## EMB1241, GrpE protein homolog in Arabidopsis thaliana

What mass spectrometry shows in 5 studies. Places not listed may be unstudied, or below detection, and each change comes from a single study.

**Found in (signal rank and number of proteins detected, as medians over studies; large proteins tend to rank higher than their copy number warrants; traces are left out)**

- seed; no. 2600 of 7800 (1 study)

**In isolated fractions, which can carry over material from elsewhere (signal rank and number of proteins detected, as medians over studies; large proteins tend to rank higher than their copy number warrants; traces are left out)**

- leaf, ammonium sulfate fraction; no. 290 of 1300 (1 study)
- cell suspension culture, soluble fraction; no. 1200 of 6000 (1 study)

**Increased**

- top1top2 double knockout vs wild type Col-0, in endogenous peptides extracted from leaves of 6-week-old Arabidopsis thaliana plants: 5.8-fold (n=3)

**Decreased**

- lincomycin vs untreated, in Col-0, in 6-day-old Arabidopsis thaliana Col-0 seedlings: 2.4-fold (n=3)
- lincomycin vs untreated, in gun1-102 mutant, in 6-day-old Arabidopsis thaliana gun1-102 mutant seedlings: 2.8-fold (n=3)